Equus caballus RSU1 Ras suppressor protein 1 [A0A5F5Q1L6]

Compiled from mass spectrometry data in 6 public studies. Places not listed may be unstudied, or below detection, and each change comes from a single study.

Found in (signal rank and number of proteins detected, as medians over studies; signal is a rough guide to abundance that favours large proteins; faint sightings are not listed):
superficial digital flexor tendon [#210 of 4600 (1 study)]
common digital extensor tendon [#210 of 3800 (1 study)]
deep digital flexor tendon [#220 of 3900 (1 study)]
left ventricle [#490 of 4500 (1 study)]
right atrium [#530 of 4800 (1 study)]
right ventricle [#520 of 4600 (1 study)]
articular cartilage [#470 of 3000 (1 study)]
endometrium [#750 of 2000 (1 study)]
left atrium [#1100 of 3500 (2 studies, 510 to 1600)]
myofibroblasts [#1700 of 3200 (1 study)]